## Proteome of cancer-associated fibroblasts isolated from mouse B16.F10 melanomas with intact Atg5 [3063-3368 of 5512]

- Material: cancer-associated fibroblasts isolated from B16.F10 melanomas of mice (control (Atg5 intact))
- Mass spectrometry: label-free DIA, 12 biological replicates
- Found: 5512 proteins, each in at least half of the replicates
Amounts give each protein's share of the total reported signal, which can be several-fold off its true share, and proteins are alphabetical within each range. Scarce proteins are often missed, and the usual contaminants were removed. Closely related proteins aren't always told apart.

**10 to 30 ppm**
Gene	Protein name
Aamp	Angio-associated migratory protein
Abi2	Abl interactor 2
Abl2	Tyrosine-protein kinase ABL2
Add3	Gamma-adducin
Adissp	Adipose-secreted signaling protein
Adprh	ADP-ribosylhydrolase ARH1
Afg1l	AFG1-like ATPase
Afg2a	ATPase family gene 2 protein homolog A
Agl	Glycogen debranching enzyme
Alg11	GDP-Man:Man(3)GlcNAc(2)-PP-Dol alpha-1,2-mannosyltransferase
Alkbh3	Alpha-ketoglutarate-dependent dioxygenase alkB homolog 3
Apbb1ip	Amyloid beta A4 precursor protein-binding family B member 1-interacting protein
Aqr	RNA helicase aquarius
Araf	Serine/threonine-protein kinase A-Raf
Arfgef1	Brefeldin A-inhibited guanine nucleotide-exchange protein 1
Arfip1	Arfaptin-1
Arhgap12	Rho GTPase-activating protein 12
Armc10	Armadillo repeat-containing protein 10
Arpc1a	Actin-related protein 2/3 complex subunit 1A
Asah2	Neutral ceramidase
Ash2l	Set1/Ash2 histone methyltransferase complex subunit ASH2
Atg2b	Autophagy-related protein 2 homolog B
Atl2	Atlastin-2
Atp11a	Phospholipid-transporting ATPase IH
Atp9a	Probable phospholipid-transporting ATPase IIA
Aurkaip1	Small ribosomal subunit protein mS38
Brd2	Bromodomain-containing protein 2
C2cd2	C2 domain-containing protein 2
Ca13	Carbonic anhydrase 13
Casd1	N-acetylneuraminate (7)9-O-acetyltransferase
Cbfb	Core-binding factor subunit beta
Ccdc59	Thyroid transcription factor 1-associated protein 26
Ccn1	CCN family member 1
Cd151	CD151 antigen
Cd9	CD9 antigen
Cdk11b	Cyclin-dependent kinase 11B
Cebpz	CCAAT/enhancer-binding protein zeta
Chkb	Choline/ethanolamine kinase
Chmp1b2	Charged multivesicular body protein 1B2
Chp1	Calcineurin B homologous protein 1
Chtf18	Chromosome transmission fidelity protein 18 homolog
Clcn7	H(+)/Cl(-) exchange transporter 7
Clpx	ATP-dependent clpX-like chaperone, mitochondrial
Cltb	Clathrin light chain B
Coa3	Cytochrome c oxidase assembly factor 3 homolog, mitochondrial
Coa7	Cytochrome c oxidase assembly factor 7
Cpne4	Copine-4
Cpsf4	Cleavage and polyadenylation specificity factor subunit 4
Cpt1a	Carnitine O-palmitoyltransferase 1, liver isoform
Csnk1a1	Casein kinase I isoform alpha
Cstf1	Cleavage stimulation factor subunit 1
Ctnnbl1	Beta-catenin-like protein 1
Cttnbp2nl	CTTNBP2 N-terminal-like protein
Cwc22	Pre-mRNA-splicing factor CWC22 homolog
Dbr1	Lariat debranching enzyme
Dcaf1	DDB1- and CUL4-associated factor 1
Dguok	Deoxyguanosine kinase, mitochondrial
Dhrs11	Dehydrogenase/reductase SDR family member 11
Dhx33	ATP-dependent RNA helicase DHX33
Diaph1	Protein diaphanous homolog 1
Dock11	Dedicator of cytokinesis protein 11
Dph5	Diphthine methyl ester synthase
Dpy19l1	Protein C-mannosyl-transferase DPY19L1
Dusp19	Dual specificity protein phosphatase 19
Eloa	Elongin-A
Emc3	ER membrane protein complex subunit 3
Emc8	ER membrane protein complex subunit 8
Erap1	Endoplasmic reticulum aminopeptidase 1
Ercc3	General transcription and DNA repair factor IIH helicase/translocase subunit XPB
Etfdh	Electron transfer flavoprotein-ubiquinone oxidoreductase, mitochondrial
Exoc1	Exocyst complex component 1
F13a1	Coagulation factor XIII A chain
Fam3c	Protein FAM3C
Farp1	FERM, ARHGEF and pleckstrin domain-containing protein 1
Fbxo30	F-box only protein 30
Fbxo7	F-box only protein 7
Fgd4	FYVE, RhoGEF and PH domain-containing protein 4
Fhl3	Four and a half LIM domains protein 3
Fig4	Polyphosphoinositide phosphatase
Foxred1	FAD-dependent oxidoreductase domain-containing protein 1
Frmd4a	FERM domain-containing protein 4A
Fryl	FRY-like transcription coactivator
Fuom	Fucose mutarotase
Gabarap	Gamma-aminobutyric acid receptor-associated protein
Gabpa	GA-binding protein alpha chain
Gga1	ADP-ribosylation factor-binding protein GGA1
Gigyf2	GRB10-interacting GYF protein 2
Git1	ARF GTPase-activating protein GIT1
Glipr2	Golgi-associated plant pathogenesis-related protein 1
Gnl2	Nucleolar GTP-binding protein 2
Gnpat	Dihydroxyacetone phosphate acyltransferase
Golga5	Golgin subfamily A member 5
Gpkow	G-patch domain and KOW motifs-containing protein
Gripap1	GRIP1-associated protein 1
Gtf3c4	General transcription factor 3C polypeptide 4
Guf1	Translation factor Guf1, mitochondrial
Hagh	Hydroxyacylglutathione hydrolase, mitochondrial
Hdac6	Protein deacetylase HDAC6
Hspa2	Heat shock-related 70 kDa protein 2
Hvcn1	Voltage-gated hydrogen channel 1
Ints1	Integrator complex subunit 1
IntS13	Integrator complex subunit 13
Isoc2a	Isochorismatase domain-containing protein 2A
Itga1	Integrin alpha-1
Itga6	Integrin alpha-6
Jmjd6	Bifunctional arginine demethylase and lysyl-hydroxylase JMJD6
Kansl1	KAT8 regulatory NSL complex subunit 1
Kdm4a	Lysine-specific demethylase 4A
Kiaa2013	Uncharacterized protein KIAA2013
Kif16b	Kinesin-like protein KIF16B
Kif21b	Kinesin-like protein KIF21B
Kif3c/Kif3b	Kinesin-like protein KIF3C
Kras	GTPase KRas
Kyat3	Kynurenine--oxoglutarate transaminase 3
L1cam	Neural cell adhesion molecule L1
Lama2	Laminin subunit alpha-2
Lamb2	Laminin subunit beta-2
Lars2	Probable leucine--tRNA ligase, mitochondrial
Las1l	Ribosomal biogenesis protein LAS1L
Lig3	DNA ligase 3
Lrp1	Prolow-density lipoprotein receptor-related protein 1
Ltv1	Protein LTV1 homolog
Lyrm4	LYR motif-containing protein 4
Lyz2/Lyz1	Lysozyme C-2
Map1a	Microtubule-associated protein 1A
Map4k5	Mitogen-activated protein kinase kinase kinase kinase 5
Mark2	Serine/threonine-protein kinase MARK2
Mark3	MAP/microtubule affinity-regulating kinase 3
Mfge8	Lactadherin
Mfsd1	Lysosomal dipeptide transporter MFSD1
Mia2	Melanoma inhibitory activity protein 2
Micall2	MICAL-like protein 2
Mindy1	Ubiquitin carboxyl-terminal hydrolase MINDY-1
Mindy2	Ubiquitin carboxyl-terminal hydrolase MINDY-2
Mindy3	Ubiquitin carboxyl-terminal hydrolase MINDY-3
Mlf2	Myeloid leukemia factor 2
Mmp14	Matrix metalloproteinase-14
Mroh1	Maestro heat-like repeat-containing protein family member 1
Mrpl18	Large ribosomal subunit protein uL18m
Mrpl30	Large ribosomal subunit protein uL30m
Mrpl32	Large ribosomal subunit protein bL32m
Mrpl33	Large ribosomal subunit protein bL33m
Mrpl38	Large ribosomal subunit protein mL38
Mrpl4	Large ribosomal subunit protein uL4m
Mrpl9	Large ribosomal subunit protein bL9m
Mrps12	Small ribosomal subunit protein uS12m
Mrps18b	Small ribosomal subunit protein mS40
Mrps22	Small ribosomal subunit protein mS22
Mrps31	Small ribosomal subunit protein mS31
Mrps6	Small ribosomal subunit protein bS6m
Mta3	Metastasis-associated protein MTA3
Mtif2	Translation initiation factor IF-2, mitochondrial
Mtif3	Translation initiation factor IF-3, mitochondrial
Mtres1	Mitochondrial transcription rescue factor 1
Mycbp2	E3 ubiquitin-protein ligase MYCBP2
Myo9b	Unconventional myosin-IXb
Naa12	N-terminal amino-acid N(alpha)-acetyltransferase NatA
Naa25	N-alpha-acetyltransferase 25, NatB auxiliary subunit
Nagk	N-acetyl-D-glucosamine kinase
Ncaph	Condensin complex subunit 2
Nck2	Cytoplasmic protein NCK2
Ndufb6	NADH dehydrogenase [ubiquinone] 1 beta subcomplex subunit 6
Ndufb7	NADH dehydrogenase [ubiquinone] 1 beta subcomplex subunit 7
Nelfa	Negative elongation factor A
Nf1	Neurofibromin
Nfx1	Transcriptional repressor NF-X1
Niban2	Protein Niban 2
Nkrf	NF-kappa-B-repressing factor
Nln	Neurolysin, mitochondrial
Nob1	RNA-binding protein NOB1
Nt5c3b	7-methylguanosine phosphate-specific 5'-nucleotidase
Numb	Protein numb homolog
Nup107	Nuclear pore complex protein Nup107
Nup188	Nucleoporin NUP188
Nup85	Nuclear pore complex protein Nup85
Oard1	ADP-ribose glycohydrolase OARD1
Osbpl9	Oxysterol-binding protein-related protein 9
Pcbd2	Pterin-4-alpha-carbinolamine dehydratase 2
Pde6d	Retinal rod rhodopsin-sensitive cGMP 3',5'-cyclic phosphodiesterase subunit delta
Pgm3	Phosphoacetylglucosamine mutase
Phax	Phosphorylated adapter RNA export protein
Pi4ka	Phosphatidylinositol 4-kinase alpha
Plod1	Procollagen-lysine,2-oxoglutarate 5-dioxygenase 1
Plxnb1	Plexin-B1
Polr1f	DNA-directed RNA polymerase I subunit RPA43
Polr2k	DNA-directed RNA polymerases I, II, and III subunit RPABC4
Pon2	Serum paraoxonase/arylesterase 2
Ppan	Suppressor of SWI4 1 homolog
Ppil2	RING-type E3 ubiquitin-protein ligase PPIL2
Ppp1r9b	Neurabin-2
Ppp2r5e	Serine/threonine-protein phosphatase 2A 56 kDa regulatory subunit epsilon isoform
Ppp4r3a	Serine/threonine-protein phosphatase 4 regulatory subunit 3A
Prkci	Protein kinase C iota type
Prnp	Major prion protein
Prpf38a	Pre-mRNA-splicing factor 38A
Psmf1	Proteasome inhibitor PI31 subunit
Psmg2	Proteasome assembly chaperone 2
Ptdss1	Phosphatidylserine synthase 1
Ptges2	Prostaglandin E synthase 2
Pum2	Pumilio homolog 2
Rabep1	Rab GTPase-binding effector protein 1
Rabepk	Rab9 effector protein with kelch motifs
Raf1	RAF proto-oncogene serine/threonine-protein kinase
Rai14	Ankycorbin
Rasa1	RAS p21 protein activator 1
Rbbp5	Retinoblastoma-binding protein 5
Rbbp9	Serine hydrolase RBBP9
Rbm34	RNA-binding protein 34
Rbsn	Rabenosyn-5
Rcc1l	RCC1-like G exchanging factor-like protein
Rcn1	Reticulocalbin-1
Rexo4	RNA exonuclease 4
Rfc1	Replication factor C subunit 1
Ric8b/Ric8a	Chaperone Ric-8B
Rimoc1	RAB7A-interacting MON1-CCZ1 complex subunit 1
Ripk1	Receptor-interacting serine/threonine-protein kinase 1
Rp2	Protein XRP2
Rpf1	Ribosome production factor 1
Rras	Ras-related protein R-Ras
Rrp1	Ribosomal RNA processing protein 1 homolog A
Rufy1	RUN and FYVE domain-containing protein 1
Scamp2	Secretory carrier-associated membrane protein 2
Scyl2	SCY1-like protein 2
Sdcbp	Syntenin-1
Sdhc	Succinate dehydrogenase cytochrome b560 subunit, mitochondrial
Sec16a	Protein transport protein Sec16A
Sephs1	Selenide, water dikinase 1
Serhl	Serine hydrolase-like protein
Sfswap	Splicing factor, suppressor of white-apricot homolog
Sfxn2	Sideroflexin-2
Sh3bp1	SH3 domain-binding protein 1
Shq1	Protein SHQ1 homolog
Sirt2	NAD-dependent protein deacetylase sirtuin-2
Slc33a1	Acetyl-coenzyme A transporter 1
Slc7a1	High affinity cationic amino acid transporter 1
Smad1/Smad5	Mothers against decapentaplegic homolog 1
Smarcad1	SWI/SNF-related matrix-associated actin-dependent regulator of chromatin subfamily A containing DEAD/H box 1
Smg9	Nonsense-mediated mRNA decay factor SMG9
Smpd2	Sphingomyelin phosphodiesterase 2
Sntb2	Beta-2-syntrophin
Spag7	Sperm-associated antigen 7
Spast	Spastin
Spcs1	Signal peptidase complex subunit 1
Spryd7	SPRY domain-containing protein 7
Srpk2	SRSF protein kinase 2
Sting1	Stimulator of interferon genes protein
Stk38	Serine/threonine-protein kinase 38
Strip1	Striatin-interacting protein 1
Stx6	Syntaxin-6
Stxbp3	Syntaxin-binding protein 3
Sumf1	Formylglycine-generating enzyme
Sumf2	Inactive C-alpha-formylglycine-generating enzyme 2
Supv3l1	ATP-dependent RNA helicase SUPV3L1, mitochondrial
Sympk	Symplekin
Synj2bp	Synaptojanin-2-binding protein
Taf6	Transcription initiation factor TFIID subunit 6
Tanc1	Protein TANC1
Tbc1d4	TBC1 domain family member 4
Tbcel	Tubulin-specific chaperone cofactor E-like protein
Tbk1	Serine/threonine-protein kinase TBK1
Tex10	Testis-expressed protein 10
Tm9sf1	Transmembrane 9 superfamily member 1
Tmbim1	Protein lifeguard 3
Tmem120a	Transmembrane protein 120A
Tmem209	Transmembrane protein 209
Tmem63b	Mechanosensitive cation channel TMEM63B
Tnfaip2	Tumor necrosis factor alpha-induced protein 2
Tns2	Tensin-2
Tom1	Target of Myb1 membrane trafficking protein
Tpm2	Tropomyosin beta chain
Trappc2l	Trafficking protein particle complex subunit 2-like protein
Trmt5	tRNA (guanine(37)-N(1))-methyltransferase
Tsnax	Translin-associated protein X
Ttc38	Tetratricopeptide repeat protein 38
Tubgcp3	Gamma-tubulin complex component 3
Ubash3b	Ubiquitin-associated and SH3 domain-containing protein B
Ube2i	SUMO-conjugating enzyme UBC9
Ube2j1	Ubiquitin-conjugating enzyme E2 J1
Uchl4/Uchl3	Ubiquitin carboxyl-terminal hydrolase isozyme L4
Usp24	Ubiquitin carboxyl-terminal hydrolase 24
Utp6	U3 small nucleolar RNA-associated protein 6 homolog
Vac14	Protein VAC14 homolog
Vbp1	Prefoldin subunit 3
Vhl	von Hippel-Lindau disease tumor suppressor
Vps13a	Intermembrane lipid transfer protein VPS13A
Vps26b	Vacuolar protein sorting-associated protein 26B
Vps39	Vam6/Vps39-like protein
Vps41	Vacuolar protein sorting-associated protein 41 homolog
Vps52	Vacuolar protein sorting-associated protein 52 homolog
Vti1a	Vesicle transport through interaction with t-SNAREs homolog 1A
Wars2	Tryptophan--tRNA ligase, mitochondrial
Wdr18	WD repeat-containing protein 18
Wdr46	WD repeat-containing protein 46
Wdr74	WD repeat-containing protein 74
Wdr76	WD repeat-containing protein 76
Yipf4	Protein YIPF4
Yy1/Yy2	Transcriptional repressor protein YY1
Zbtb20	Zinc finger and BTB domain-containing protein 20
Zc2hc1a	Zinc finger C2HC domain-containing protein 1A
Zc3h13	Zinc finger CCCH domain-containing protein 13
Zfp384	Zinc finger protein 384
Zfyve16	Zinc finger FYVE domain-containing protein 16
Zhx1	Zinc fingers and homeoboxes protein 1
Znf326	DBIRD complex subunit ZNF326
Znf598	E3 ubiquitin-protein ligase ZNF598
Zwilch	Protein zwilch homolog